# Cavia porcellus SLC3A2 Aamy domain-containing protein

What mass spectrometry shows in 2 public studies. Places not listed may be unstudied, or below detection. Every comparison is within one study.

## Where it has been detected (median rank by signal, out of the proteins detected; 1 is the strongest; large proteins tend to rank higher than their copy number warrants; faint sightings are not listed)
  cochlea [rank 140 of 1300 (1 study)]
  retina [rank 950 of 6600 (1 study)]
  choroid [rank 1200 of 6700 (1 study)]
  sclera [rank 1300 of 6100 (1 study)]